Title: TG 10:0_16:0_18:2

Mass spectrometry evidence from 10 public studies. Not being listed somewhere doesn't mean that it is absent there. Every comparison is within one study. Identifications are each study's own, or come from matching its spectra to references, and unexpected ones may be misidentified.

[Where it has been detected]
liver (Mus musculus)	3 studies
blood plasma (Homo sapiens)	1 study
adrenal gland (Mus musculus)	1 study
brown adipose tissue (Mus musculus)	1 study
kidney (Mus musculus)	1 study
skeletal muscle (Mus musculus)	1 study
small intestine (Mus musculus)	1 study
testis (Mus musculus)	1 study
white adipose tissue (Mus musculus)	1 study
blood serum (Mus musculus)	1 study
adipose tissue (Mus musculus)	1 study
inguinal adipose tissue (Mus musculus)	1 study
perigonadal adipose tissue (Mus musculus)	1 study
lung (Mus musculus)	1 study
liver tumor (Mus musculus)	1 study
perigonadal white adipose tissue (Mus musculus)	1 study

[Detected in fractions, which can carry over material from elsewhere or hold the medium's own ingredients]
heart, mitochondria (Mus musculus)	1 study

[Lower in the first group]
adipocyte-specific HSL knockout vs control [perigonadal white adipose tissue of adult mice]: 1.8-fold (n=4)